## Cox16 – Cytochrome c oxidase assembly protein COX16 homolog, mitochondrial, Mus musculus

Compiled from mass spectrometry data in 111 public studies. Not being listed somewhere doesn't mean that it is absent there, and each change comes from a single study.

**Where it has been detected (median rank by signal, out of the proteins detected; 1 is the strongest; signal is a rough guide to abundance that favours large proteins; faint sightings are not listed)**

• intestinal crypts	#1200 of 4100 (1 study)
• small intestine	#1600 of 5200 (1 study)
• C2C12 myotubes	#1500 of 3600 (1 study)
• MIN6 cells	#2200 of 8300 (1 study)
• hepatocytes	#2000 of 4900 (2 studies, 560 to 3500)
• left ventricle	#2000 of 5000 (2 studies, 1500 to 2600)
• MII oocytes	#2300 of 5200 (2 studies, 2100 to 2500)
• soleus muscle	#2300 of 5000 (3 studies, 2000 to 3100)
• intestinal epithelial cells	#2900 of 7300 (1 study)
• brown adipose tissue	#2500 of 5600 (6 studies, 1400 to 3300)
• adipose tissue	#2700 of 6500 (1 study)
• heart	#2300 of 4500 (14 studies, middle half 1600 to 2600)
• late 1-cell embryo	#2600 of 5200 (2 studies, 2200 to 2900)
• pancreas	#3300 of 7900 (1 study)
• glomerulus	#2900 of 6200 (2 studies, 1800 to 4100)
• kidney tubules	#3000 of 6100 (2 studies, 2800 to 3100)
• skeletal muscle	#3000 of 6100 (2 studies, 1700 to 4400)
• diaphragm	#3100 of 6100 (1 study)
• immortalized bone marrow-derived macrophages	#3200 of 6300 (1 study)
• liver	#3100 of 5800 (24 studies, middle half 2800 to 3700)
• heart left ventricle	#2600 of 4200 (1 study)
• small intestine epithelium	#2900 of 4900 (1 study)
• retina	#3400 of 6700 (2 studies, 2600 to 4100)
• visceral adipose tissue	#3900 of 8700 (1 study)
• subcutaneous adipose tissue	#3900 of 8700 (1 study)
• spinal cord stem cell cultures	#3700 of 7700 (1 study)
• hematopoietic progenitor cells	#3600 of 6600 (1 study)
• gastric epithelial cells	#2900 of 4400 (1 study)
• BV-2 cells	#3900 of 7100 (2 studies, 3300 to 4400)
• colon epithelial cells	#3800 of 6800 (3 studies, 1700 to 4200)
• large intestine	#4000 of 7300 (1 study)
• testis	#4300 of 8600 (1 study)
• epididymal white adipose tissue	#3200 of 4800 (1 study)
• CD4+ T cells	#4000 of 6900 (2 studies, 3000 to 5000)
• kidney	#4200 of 7400 (7 studies, 2700 to 5600)
• J774A.1 cells	#3800 of 5900 (1 study)
• striatum	#4600 of 8800 (1 study)
• B16-F10 cells	#4300 of 7400 (1 study)
• lymph node T cells	#4200 of 7000 (1 study)
• RAW264.7 cells	#4000 of 6200 (1 study)
• colon	#4800 of 8800 (3 studies, 4300 to 5700)
• small cell lung cancer cells	#3900 of 5700 (1 study)
• cultured microglia	#4300 of 7000 (1 study)
• CD8+ T cells	#4300 of 6900 (2 studies, 4200 to 4400)
• pancreatic islets	#4100 of 5900 (1 study)
• embryonic fibroblasts	#4600 of 7600 (4 studies, 3400 to 5200)
• round spermatids	#4500 of 7000 (1 study)
• intestine	#4800 of 7800 (2 studies, 4400 to 5200)
• IMG microglial cells	#5000 of 7800 (2 studies, 4800 to 5100)
• hippocampus	#4600 of 6800 (1 study)
• stomach	#4900 of 7700 (3 studies, 4800 to 5400)
• spleen	#5300 of 8600 (3 studies, 2900 to 5700)
• cortex	#4600 of 6700 (1 study)
• thymus	#5200 of 8000 (1 study)
• bone marrow-derived macrophages	#5400 of 7800 (1 study)
• brain	#6300 of 9900 (1 study)
• primary neurons	#6300 of 9200 (1 study)

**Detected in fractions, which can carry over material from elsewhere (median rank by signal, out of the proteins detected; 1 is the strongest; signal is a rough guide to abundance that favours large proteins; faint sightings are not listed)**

• heart, mitochondria	#720 of 3000 (1 study)

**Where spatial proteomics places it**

• mitochondrion	liver

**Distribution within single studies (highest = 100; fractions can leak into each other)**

• MII oocytes 100, late 1-cell embryo 91, late 2-cell embryo 23
• MII oocytes 100, late 1-cell embryo 77, late 2-cell embryo 38, morula 35, down to 8-cell embryo 21
• kidney 100, liver 96, brain 36
• small intestine 100, heart 71, liver 50, large intestine 35, down to spleen 12

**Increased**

• splenic follicular B cells from mice, sorted and activated in culture with anti-IgM and IL-4 for 24 h; Myc knockout vs control: 2.5x (n=3)
• primary B cells from mouse lymph nodes; activated vs naive: 6.3x (n=3)
• CD19+ B cells sorted from lymph nodes of adult C57BL/6 mice; LPS and IL-4 (24 h) vs naive: 3.4x (n=3)
• B cells purified from lymph nodes of adult C57BL/6 mice; anti-CD40 (40 h) vs naive: 2.1x (n=3)
• B cells purified from lymph nodes of adult C57BL/6 mice; anti-CD40 + IL-4 (40 h) vs naive: 3.6x (n=3)
• B cells purified from lymph nodes of adult C57BL/6 mice; anti-IgM (40 h) vs naive: 2.3x (n=3)
• B cells purified from lymph nodes of adult C57BL/6 mice; anti-IgM + anti-CD40 (40 h) vs naive: 2.6x (n=3); this study has 2 more such comparisons
• cytoplasmic fraction of bone marrow cells from INR leukemic mice co-cultured with bone marrow endothelial cells; Compound 27 Elovl1 inhibitor (5 days) vs vehicle: 2.5x (n=3)
• membrane fraction of bone marrow cells from INR leukemic mice co-cultured with bone marrow endothelial cells; Compound 27 Elovl1 inhibitor (7 days) vs vehicle: 2.2x (n=3)
• bone marrow-derived macrophages differentiated in vitro with M-CSF from C57BL/6J mice; LPS (10 ng/ml, 24 h) vs untreated: 1.6x (n=4)
• primary CD4+ T cells from mice transduced with an empty vector; CD3/CD28 activation for 24 h vs non-stimulated, empty vector: 1.7x (n=4)
• primary CD4+ T cells from mice transduced with an empty vector; CD3/CD28 activation for 48 h vs non-stimulated, empty vector: 1.8x (n=4)
• CD8+ T cells from wild-type mice; CD3/CD28 stimulation for 48 h vs not stimulated, Foxk1 knockout: 1.9x (n=4)
• mouse EPP2 pancreatic cancer cells with doxycycline-induced Cas9; Elp3 knockout vs control, both DMSO: 1.6x (n=5)
• mouse EPP2 pancreatic cancer cells with doxycycline-induced Cas9; Elp3 knockout vs control, both with 50 nM rapamycin: 1.6x (n=5)
• sorted male germ cells from mouse testis; zygotene vs leptotene spermatocytes: 3.1x (n=3)
• subcutaneous white adipose tissue of male C57BL/6J mice; cold (5 °C) vs thermoneutral (30 °C), 3 weeks: 2.8x (n=5)

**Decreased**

• single pre-implantation mouse embryos; mTOR inhibitor (5 days) vs normal E4.5: 2.4x (n=4)
• C2C12 mouse myotubes; sorafenib vs DMSO: quantified only in DMSO control (n=3)
• primary CD4+ T cells from mice transduced with a Foxk1 vector vs primary CD4+ T cells from mice transduced with an empty vector; FOXK1 overexpression vs empty vector, both activated with CD3/CD28 for 48 h: 1.6x (n=4)
• EpCAM+ colonic epithelial cells sorted from distal colon of C57BL/6 mice; wild-type C. rodentium-attached cells (6 dpi) vs uninfected: 2.2x (n=3)
• EpCAM+ colonic epithelial cells sorted from distal colon of C57BL/6 mice; CRM12 C. rodentium-attached cells (6 dpi) vs uninfected: 1.8x (n=3)
• EpCAM+ colonic epithelial cells sorted from distal colon of C57BL/6 mice; C. rodentium-attached vs non-attached cells, CRM12 infection at 6 dpi: 1.3x (n=3)
• mouse embryonic fibroblasts and early iPSC colonies during reprogramming with Yamanaka factors; day 3 vs day 0 of reprogramming, CYLD-deficient: 1.7x (n=3)
• ultrapure mitochondria isolated from hearts of 17-week-old mice; Ssbp1 knockout vs control: 2x (n=5)
• hearts of mice; Rbm20-R636Q homozygous (DCM) vs wild type, both given PBS: 1.3x (n=4)
• intestinal crypts from 100-day-old Apc+/Min mice; Stard7 intestinal epithelial knockout vs Stard7 floxed control, in Apc+/Min mice: 1.8x (n=5)
• late 2-cell embryos of B6D2F1 mice vs late 1-cell embryos of B6D2F1 mice; late 2-cell embryos vs late 1-cell embryos: 3.9x (n=2)
• mouse oocytes and preimplantation embryos; late 2-cell embryo vs late 1-cell embryo: 1.8x (n=3)
• livers of adult female mice after 24 h fasting; hepatocyte Tsc1 knockout with RagA GTP vs wild type: 1.3x (n=4)
• cultured primary mouse mast cells; IgE and IL-33 vs untreated: 1.6x (n=4)
• cultured primary mouse mast cells; IgE, IL-4 and IL-33 vs untreated: 1.7x (n=4)
• pancreatic islets of female mice; beta-cell Vps41 knockout vs floxed control: 2.2x (n=3)
• right ventricle of mice; Pkp2 conditional knockout vs control: 1.5x (n=5)

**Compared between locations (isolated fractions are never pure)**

• Mus musculus; distal vs proximal colon epithelium: 1.7x lower (n=4)
• Mus musculus; kidney vs brain: 2.7x higher (n=2)
• Mus musculus; liver vs brain: 2.6x higher (n=2)